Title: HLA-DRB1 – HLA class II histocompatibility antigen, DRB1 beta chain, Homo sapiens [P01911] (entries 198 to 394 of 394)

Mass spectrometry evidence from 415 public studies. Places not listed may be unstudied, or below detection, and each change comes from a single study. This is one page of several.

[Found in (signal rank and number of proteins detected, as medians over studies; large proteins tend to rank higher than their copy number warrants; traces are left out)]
• muscle-tendon tissue: #2000 of 3000 (1 study)
• primary hepatocytes: #2800 of 5400 (2 studies, 2700 to 2900)
• KBM-7 cells: #3300 of 7500 (1 study)
• glioblastoma: #3400 of 8300 (2 studies, 1500 to 5400)
• testis: #2900 of 5700 (1 study)
• pancreatic islets: #3200 of 6900 (1 study)
• medulloblastoma tumor: #3500 of 8300 (1 study)
• Mono-Mac-6 cells: #3000 of 6000 (1 study)
• EBC-1 cells: #3300 of 7100 (1 study)
• Calu-3 cells (Homo sapiens with Severe acute respiratory syndrome coronavirus 2): #3400 of 7400 (3 studies, 1400 to 3800)
• sperm: #2800 of 5000 (3 studies, 2000 to 3900)
• MUTZ-3 cells: #2600 of 4200 (1 study)
• interventricular septum: #3000 of 5400 (1 study)
• heart left ventricle: #3500 of 6800 (2 studies, 2100 to 4900)
• SK-MEL-147 cells: #4000 of 8000 (1 study)
• medulloblastoma: #4000 of 7700 (2 studies, 3500 to 4500)
• SU.86.86 cells: #4200 of 7900 (1 study)
• CD4+CCR6- T cells: #3300 of 5000 (1 study)
• hepatic stellate cells: #4000 of 6400 (1 study)
• MFM223 and MDA-MB-231 cells: #4100 of 6900 (1 study)
• KYSE-270 cells: #4500 of 8300 (1 study)
• HEK293 cells: #4600 of 8600 (2 studies, 3800 to 5400)
• SKM-1 cells: #3900 of 6000 (1 study)
• colon goblet cells: #4200 of 6800 (1 study)
• liver sinusoidal endothelial cells: #4300 of 6800 (1 study)
• Caco-2 cells (Homo sapiens with Severe acute respiratory syndrome coronavirus 2): #4700 of 7400 (1 study)
• Caco-2 cells: #4800 of 7400 (1 study)
• BT-20 cells: #5300 of 8100 (1 study)
• gastric cancer cell lines: #5100 of 7500 (1 study)
• mammary xenograft tumor (Homo sapiens with Mus musculus): #5600 of 8300 (1 study)
• Flp-In T-REx 293 cells: #5700 of 8300 (1 study)

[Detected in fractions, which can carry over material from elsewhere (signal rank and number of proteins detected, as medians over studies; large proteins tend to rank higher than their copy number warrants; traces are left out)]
• ARH-77 cells, cell surface: #2 of 2500 (1 study)
• EBV B lymphoblastoid cells, cell surface: #4 of 2700 (1 study)
• REH cells, cell surface: #5 of 2300 (1 study)
• AMO-1 cells, cell surface: #25 of 2600 (3 studies, 12 to 62)
• SUP-B15 cells, cell surface: #24 of 2300 (1 study)
• B cells, cell surface (Homo sapiens with Human gammaherpesvirus 4): #12 of 410 (1 study)
• KOPN-8 cells, cell surface: #29 of 2100 (1 study)
• TOM-1 cells, cell surface: #33 of 2300 (1 study)
• activated naive B cells, organelles: #15 of 470 (1 study)
• MM.1S cells, cell surface: #40 of 2900 (1 study)
• B-ALL cell lines, cell surface: #22 of 750 (1 study)
• endometrial tumor, extracellular vesicles: #26 of 900 (1 study)
• activated naive B cells, membranes: #18 of 290 (1 study)
• P493-6 cells, membranes: #56 of 2700 (1 study)
• BV-173 cells, cell surface: #54 of 2500 (1 study)
• myeloma cell lines, cell surface: #35 of 850 (1 study)
• B cells, cell surface: #25 of 380 (1 study)
• CD4+ T cells, extracellular vesicles: #48 of 1000 (1 study)
• BJAB cells, cell surface: #47 of 940 (1 study)
• regulatory T cells, extracellular vesicles: #47 of 840 (1 study)
• BEL-1 cells, cell surface: #78 of 2300 (1 study)
• lung, extracellular vesicles: #76 of 1800 (1 study)
• SK-MEL-147 cells, extracellular vesicles: #46 of 500 (1 study)
• monocytes, cell surface: #47 of 500 (1 study)
• CD14+ monocytes, cell surface: #47 of 500 (1 study)
• RS4;11 cells, cell surface: #120 of 2600 (1 study)
• RPMI 8226 cells, cell surface: #140 of 2900 (2 studies, 68 to 210)
• musculoskeletal amyloidoma, Congo red-positive regions: #46 of 260 (1 study)
• kidney tubulointerstitium, cellular fraction: #130 of 2000 (1 study)
• SEM cells, cell surface: #150 of 2400 (1 study)
• CD8+ T cells, extracellular vesicles: #78 of 580 (1 study)
• natural killer cells, extracellular vesicles: #97 of 700 (1 study)
• iPSC-derived astrocytes, extracellular vesicles: #230 of 3600 (1 study)
• stromal vascular fraction, extracellular vesicles: #77 of 390 (1 study)
• activated naive B cells, cytoplasm: #96 of 560 (1 study)
• monocyte-derived macrophages, culture medium: #130 of 930 (1 study)
• monocyte-derived macrophages, cell surface: #150 of 890 (1 study)
• L363 cells, cell surface: #280 of 3000 (1 study)
• circulating angiogenic cells, culture medium: #210 of 1100 (1 study)
• C91/PL cells, virions (Homo sapiens with Human T-lymphotropic virus 1): #320 of 2100 (1 study)
• carotid atherosclerotic plaque, extracellular vesicles: #240 of 1100 (1 study)
• HEK293T cells, SEC61b-positive ER membrane vesicles: #320 of 1700 (1 study)
• skin, amyloid fibril extract: #380 of 1900 (1 study)
• urine, extracellular vesicles: #390 of 1500 (1 study)
• RL95-2 cells, extracellular vesicles: #410 of 1400 (1 study)
• pancreatic cancer cell lines, cell surface: #850 of 3600 (1 study)
• plasma cells, cell surface: #890 of 3500 (1 study)
• MOLM-14 cells, extracellular vesicles: #800 of 2800 (1 study)
• bronchial epithelial cells, mucus: #960 of 4000 (1 study)
• white matter, extracellular vesicles: #980 of 3500 (1 study)
• liver, microsomes: #1000 of 3800 (1 study)

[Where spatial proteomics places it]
• endoplasmic reticulum: Flp-In 293 cells

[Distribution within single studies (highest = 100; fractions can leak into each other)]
• haematopoietic and lymphoid cancer cell lines 100, skin cancer cell lines 20, ovary cancer cell lines 11, pancreas cancer cell lines 11, down to pleura cancer cell lines 4
• Kupffer cells 100, hepatic stellate cells 1, liver sinusoidal endothelial cells 1, hepatocytes 1
• REH cells cell surface 100, EBV B lymphoblastoid cells cell surface 87, SUP-B15 cells cell surface 23, TOM-1 cells cell surface 21, down to RS4;11 cells cell surface 3
• SD-1 cells 100, MM1 cells 36, ME-1 cells 15, EOL-1 cells 10, down to NB4 cells 1
• COG-LL-394h cells 100, NALM-6 cells 77, CCRF-SB cells 52, 380 cells 49, down to BE-13 cells 9
• stromal vascular fraction 100, white adipose tissue 32, adipocytes 8
• SW1990 cells 100, PANC-1 cells 1, Panc 10.05 cells 1, HPAC cells 1
• astrocytes 100
• astrocytes membranes 100
• gastric tumor tissue immune cells 100, gastric tumor tissue 45, gastric tumor stroma 26
• NOMO-1 cells 100
• fractions of HEK293T cells: SEC61b-positive ER membrane vesicles 100, microsomes 14, whole 6

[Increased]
• human A375 melanoma cells; CR-1-31-B (10 nM, 36 h) vs DMSO: 2.2x (n=4)
• extracellular vesicles isolated from human amniotic fluid; term vs second trimester gestation: 19x (n=6)
• angular gyrus of human brain, sarkosyl-insoluble fraction; Alzheimer's disease vs age-matched controls: 2x (n=44)
• ascending colon biopsies from pediatric patients; Crohn's disease affected area vs control: 1.9x (n=32)
• cultured human brain endothelial cells; interferon gamma vs untreated: quantified only in Brain IFNγ (n=3)
• surgically resected breast tissue from patients with triple-negative breast cancer; triple-negative breast tumor vs matched adjacent non-tumor tissue: 1.6x (n=9)
• human Calu-3 lung adenocarcinoma cells; ancestral SARS-CoV-2 (7 days) vs UV-inactivated ancestral virus: 1.9x (n=3)
• human Calu-3 lung adenocarcinoma cells; ancestral SARS-CoV-2 (7 days) vs not infected: 1.9x (n=3)
• human Calu-3 lung adenocarcinoma cells; alpha variant SARS-CoV-2 (7 days) vs not infected: 1.6x (n=3)
• cultured human cardiac endothelial cells; interferon gamma vs untreated: quantified only in Cardiac IFNγ (n=3)
• cell surface-enriched proteins from primary human CD14+ monocytes cultured overnight; IFNα2a vs untreated: 1.5x (n=5)
• human CD4+ T cells isolated from blood and cultured in vitro; iTreg vs Th0 polarization, both at 5 days: 1.6x (n=3)
• chronically stimulated human primary CD8+ T cells expanded in culture; TWS119 (7 µmol/L) vs DMSO: 1.6x (n=3)
• primary chronic lymphocytic leukemia B cells from peripheral blood of patients, cultured ex vivo; 12 h after BCR stimulation vs before stimulation: 1.9x (n=6)
• primary chronic lymphocytic leukemia B cells from peripheral blood of patients, cultured ex vivo; 24 h after BCR stimulation vs before stimulation: 2.1x (n=6)
• primary chronic lymphocytic leukemia B cells from peripheral blood of patients, cultured ex vivo; 48 h after BCR stimulation vs before stimulation: 2.3x (n=6)
• primary chronic lymphocytic leukemia B cells from peripheral blood of patients, cultured ex vivo; 96 h after BCR stimulation vs before stimulation: 3.4x (n=6)
• colorectal cancer patient-derived organoid cells expanded in culture; interferon gamma (600 ng/ml, 48 h) vs DMSO vehicle control: 7.1x (n=3)
• frontal cortex tissue homogenates from human donors; cerebral amyloid angiopathy vs non-demented controls (Braak 0-3): 1.7x (n=5)
• human HEK293 cells; ATP5F1B knockout vs wild type: quantified only in ATP5F1B KO (n=3)
• human HEK293 cells; SDHA knockout vs control: 2.8x (n=3)
• human HEK293 wild-type cells; hypoxia (1% O2, 1 week) vs normoxia (21% O2): 2.2x (n=3)
• human HEK293T cells; chronic heat stress 39 °C for 4 days vs 37 °C, wild type: 2.5x (n=3)
• human HEK293T cells; chronic heat stress 39 °C for 4 days vs 37 °C, Hsp90α knockout: 2.7x (n=3)
• human HEK293T cells; chronic heat stress 39 °C for 4 days vs 37 °C, Hsp90β knockout: 2.6x (n=3)
• infrarenal abdominal aorta tissue from human adults; aneurysm tissue without thrombus vs control aorta: 3.7x (n=5)
• macrophages differentiated from human induced pluripotent stem cells; IFNγ plus LPS (48 h) vs untreated: 24x (n=3)
• macrophages differentiated from human induced pluripotent stem cells; IFNγ plus LPS vs IL-4 (48 h): 22x (n=3)
• human Ff-I01 iPSCs differentiated into hepatocyte-like cells in 2D culture; day 4 of differentiation vs day 0 iPSCs: 1.8x (n=2)
• human Ff-I01 iPSCs differentiated into hepatocyte-like cells in 2D culture; day 9 of differentiation vs day 0 iPSCs: 1.8x (n=3)
• human Ff-I01 iPSCs differentiated into hepatocyte-like cells in 2D culture; day 11 of differentiation vs day 0 iPSCs: 4.3x (n=3)
• human Ff-I01 iPSCs differentiated into hepatocyte-like cells in 2D culture; day 13 of differentiation vs day 0 iPSCs: 3.9x (n=3); this study has 2 more such comparisons
• human JMSU1 bladder cancer cells; erdafitinib-resistant vs parental: 11x (n=3)
• human K029A melanoma cells; chronic BRAF-inhibitor resistant vs parental, both DMSO-treated: 45x (n=3)
• cultured human kidney endothelial cells; interferon gamma vs untreated: quantified only in Kidney IFNγ (n=3)
• formalin-fixed paraffin-embedded liver tissue from patients with hepatocellular carcinoma; lymphocyte-rich hepatocellular carcinoma vs adjacent normal tissue: 2.2x (n=13)
• RIPA-soluble protein fraction of human liver tissue; severe alcohol-related hepatitis vs healthy liver: 3x (n=11)
• RIPA-insoluble protein fraction of human liver tissue; severe alcohol-related hepatitis vs healthy liver: 2.1x (n=11)
• liver tissue of adults; autoimmune hepatitis vs metabolic dysfunction-associated steatotic liver disease: 1.8x (n=15)
• cultured human liver endothelial cells; interferon gamma vs untreated: quantified only in Liver IFNγ (n=3)
• cultured human lung endothelial cells; interferon gamma vs untreated: quantified only in Lung IFNγ (n=3)
• monocyte-derived myeloid cells from healthy human blood donors vs monocytes from healthy human blood donors; M1 macrophages vs monocytes: 5.8x (n=3)
• monocyte-derived myeloid cells from healthy human blood donors vs monocytes from healthy human blood donors; M2 macrophages vs monocytes: 5.6x (n=3)
• human macrophages cultured on type I collagen; M2a vs M1 polarization, both in 2D culture: 1.9x (n=2)
• human MD55A3 melanoma cells; IFNγ (250 U/ml, 48 h) vs untreated: 4x (n=2)
• human MDA-MB-231 breast cancer cells; palbociclib (7 days) vs DMSO, in serum-containing medium: 5x (n=2)
• human MDA-MB-231 breast cancer cells; palbociclib (7 days) vs DMSO, serum-free medium for the last 24 h: 5.6x (n=3)
• serum-free culture medium of human MDA-MB-231 breast cancer cells; palbociclib (7 days) vs DMSO: 1.8x (n=3)
• cell surface-enriched proteins from primary human pan-monocytes cultured overnight; IFNα2a vs untreated: 1.9x (n=2)
• formalin-fixed paraffin-embedded pancreas tissue from people; pancreatic ductal adenocarcinoma vs normal: 4.2x (n=9)
• human PaTu-8902 pancreatic cancer cells; 500 nM brequinar (7 days) vs DMSO: 8.3x (n=3)
• human PaTu-8902 pancreatic cancer cells; 5 uM brequinar (7 days) vs DMSO: 12x (n=3)
• human SNU-C5 colorectal cancer cells; IFNγ priming vs no priming, both infected with EPEC-1 for 2 h: 27x (n=2)
• sputum of adults and adolescents; primary ciliary dyskinesia vs cystic fibrosis before therapy: 3.3x (n=29)
• post-mortem middle temporal lobe grey matter from human donors; early-onset Alzheimer's disease vs age-matched cognitively unimpaired younger controls: 1.9x (n=11)
• post-mortem middle temporal lobe grey matter from human donors; late-onset Alzheimer's disease vs age-matched cognitively unimpaired older controls: 1.6x (n=31)
• human THP-1 monocytic cells; 40 nM bis-HTE-dd-cGAMP for 18 h vs untreated: 1.7x (n=4)
• PMA-differentiated human THP-1 macrophages; M1-like polarization (IFN-gamma + LPS) vs M0 macrophages: 46x (n=3)
• PMA-differentiated human THP-1 macrophages; M2-like polarization (IL-4 + IL-13) vs M0 macrophages: 4.5x (n=3)
• PMA-differentiated human THP-1 macrophages; fucoidan (50 µg/ml) vs no fucoidan, both M2-like polarized: 1.7x (n=3)

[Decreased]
• human A375 melanoma cells; auranofin vs untreated control: 1.8x (n=3)
• human A375 melanoma cells; BRAF inhibitor-resistant vs sensitive A375 cells: 18x (n=3)
• adrenal gland tissue from children; adrenocortical tumour vs normal adrenal tissue: 1.6x (n=32)
• normal human dermal fibroblasts cultured in vitro; conversion into adipocyte-like cells vs non-converted fibroblasts: quantified only in Fibroblasts (n=6)
• adipocytes differentiated in culture from stromal vascular fraction cells of human subcutaneous adipose tissue; rosiglitazone vs solvent control: 3.3x (n=7)
• human HCC827 lung adenocarcinoma cells; gefitinib-resistant HCC827/GR vs parental HCC827: quantified only in HCC827 parental (n=3)
• human HEK cells with inducible His-tagged SPG7; doxycycline-induced SPG7 E409Q vs uninduced (DMSO): 2.2x (n=5)
• human Huh7 cells; 10 µM DUBTAC A1 (48 h) vs DMSO: 2.2x (n=3)
• left ventricular myocardial tissue of human adults; aortic valve stenosis vs mitral valve regurgitation: 1.6x (n=17)
• fresh-frozen tumour tissue from patients with liver or bile duct cancers; hepatocellular carcinoma vs intrahepatic cholangiocarcinoma on normal liver: 2.1x (n=6)
• human MM.1S multiple myeloma cells; palbociclib (24 h) vs DMSO: 1.7x (n=2)
• primary human monocyte-derived macrophages differentiated in vitro from blood CD14+ monocytes; M2c (M-CSF, then IL-10) vs M1 (GM-CSF, then LPS and IFN-γ): 4x (n=4)
• human monocyte-derived M1 macrophages (M-CSF differentiated, then LPS and IFN-γ for 2 days); extracellular ORF8 (48 h) vs mock: 1.9x (n=3)
• monocyte-derived myeloid cells from healthy human blood donors; CAF-induced MDSC vs immature dendritic cells: 6x (n=3)
• formalin-fixed paraffin-embedded soft tissue sarcoma tumours from patients; synovial sarcoma vs undifferentiated pleomorphic sarcoma: 2.8x (n=8)
• sonicate fluid from arthroplasty components removed at revision surgery from people; periprosthetic joint infection vs non-infectious arthroplasty failure: 3x (n=24)
• PMA-differentiated human THP-1 macrophages vs human THP-1 cells; PMA-differentiated M0 macrophages vs undifferentiated THP-1 monocytes: 2x (n=3)
• PMA-differentiated human THP-1 macrophages; fucoidan (50 µg/ml) vs no fucoidan, both M1-like polarized: 1.6x (n=3)
• extracellular vesicles from human U266 multiple myeloma cells vs extracellular vesicles from human MM.1s multiple myeloma cells; U266 EVs vs MM.1s EVs: 3.5x (n=3)

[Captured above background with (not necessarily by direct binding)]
• anti-HA pull-downs from human glioblastoma cells; CD47 pull-down vs control vector: 3.7x (n=3)
• streptavidin pull-downs of biotinylated proteins from human HEK293T cells transiently expressing APEX2 fusion proteins; GPER1-APEX2 proximity labelling vs APEX2-NES control: 3.5x (n=3)
• streptavidin pull-downs of biotinylated proteins from human HEK293T cells transiently expressing APEX2 fusion proteins; GPER1-APEX2 with estradiol vs APEX2-NES control: 3.9x (n=3)
• anti-mesothelin immunoprecipitates from human NOMO-1 acute myeloid leukemia cells; MSLN immunoprecipitation in wild-type vs MSLN knockout cells: 12x (n=5)
• KMT2A-rearranged B-cell precursor acute lymphoblastic leukemia patient-derived xenograft cells isolated from spleens of NSG mice; surface biotinylation pull-down vs non-biotinylated control: 32x (n=11)
• streptavidin pull-downs from human RCC4 clear cell renal carcinoma cells expressing TurboID fusions; HILPDA-TurboID pull-down vs NES-TurboID pull-down: quantified only in HILPDA bait (n=2)
• streptavidin pull-downs from human U87MG glioma cells; surface-biotinylated capture vs control capture, normoxia: 86x (n=3)
• streptavidin pull-downs from human U87MG glioma cells; surface-biotinylated capture vs control capture, hypoxia: 76x (n=3)
• streptavidin pull-downs from human U87MG glioma cells; endocytosed biotinylated capture vs control capture, normoxia: 95x (n=3)
• streptavidin pull-downs from human U87MG glioma cells; endocytosed biotinylated capture vs control capture, hypoxia: 120x (n=3)

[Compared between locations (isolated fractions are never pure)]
• Homo sapiens extracellular vesicles; adipocyte-fraction EVs vs stromal vascular fraction EVs: 4.1x lower (n=11)
• Homo sapiens; primary adipocytes vs stromal vascular fraction: 12x lower (n=7)
• archival FFPE triple-negative breast cancer tissue, laser-microdissected cellular neighborhoods; immune-enriched vs tumor-enriched cellular neighborhood: quantified only in immune-enriched (n=4)
• Homo sapiens CD4+ T cells; membrane/organelle fraction vs cytosol, resting cells: 1.8x higher (n=3)
• Homo sapiens; CD8+ T cells vs B cells: 38x lower (n=4)
• cortical brain tissue of healthy adult humans; isolated cerebral vessels vs bulk cortical tissue: 4.6x higher (n=4)
• laser-microdissected epithelial cells from human fallopian tube lesions and high-grade serous carcinoma; FOXJ1-positive vs FOXJ1-negative epithelium: 2.1x lower (n=25)
• laser-capture microdissected formalin-fixed lung tissue from humans; fibroblastic foci vs IPF alveoli: 1.9x lower (n=12)
• human HEK293T cells expressing cleavable epitope-tagged SEC61b; microsomes vs cell lysate: 1.9x higher (n=3)
• Homo sapiens; monocytes vs CD8+ T cells: 17x higher (n=4)
• Homo sapiens cell surface; RS4;11 B-ALL cells vs EBV B lymphoblastoid cells: 23x lower (n=3)
• Homo sapiens; visceral vs subcutaneous adipose tissue: 1.6x lower (n=32)
• Homo sapiens; whole adipose tissue vs stromal vascular fraction: 2.7x lower (n=7)